# ATP6V1F (V-type proton ATPase subunit F), Sus scrofa [A0A8D1H0W9]

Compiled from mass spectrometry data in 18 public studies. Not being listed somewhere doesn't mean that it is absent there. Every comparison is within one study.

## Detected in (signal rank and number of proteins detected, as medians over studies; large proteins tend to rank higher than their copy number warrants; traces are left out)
• cerebral cortex: no. 710 of 4600 (1 study)
• caudate nucleus: no. 860 of 5100 (1 study)
• pancreatic ductal organoids: no. 1500 of 8300 (1 study)
• lung: no. 1300 of 2800 (2 studies, 470 to 2100)
• sperm: no. 1000 of 1800 (1 study)
• endometrium: no. 1700 of 5100 (1 study)
• proximal colon: no. 1400 of 3500 (1 study)
• liver: no. 2000 of 5600 (1 study)
• right atrium: no. 2000 of 5200 (1 study)
• peripheral blood mononuclear cells: no. 1500 of 2800 (1 study)
• left ventricle: no. 2100 of 5000 (1 study)
• pancreas: no. 2500 of 6500 (2 studies, 1300 to 3800)
• heart left ventricle: no. 1900 of 3500 (1 study)
• right ventricle: no. 2300 of 5000 (1 study)
• distal colon: no. 1800 of 3200 (1 study)
• longissimus dorsi muscle: no. 2400 of 5100 (1 study)
• anterior pituitary cells: no. 2700 of 6400 (1 study)
• left atrium: no. 2500 of 5200 (1 study)
• lung lower lobe: no. 2000 of 3200 (1 study)
• lung upper lobe: no. 1900 of 2900 (1 study)
• granulosa cells: no. 2100 of 3100 (1 study)
• lung: no. 3000 of 6100 (1 study)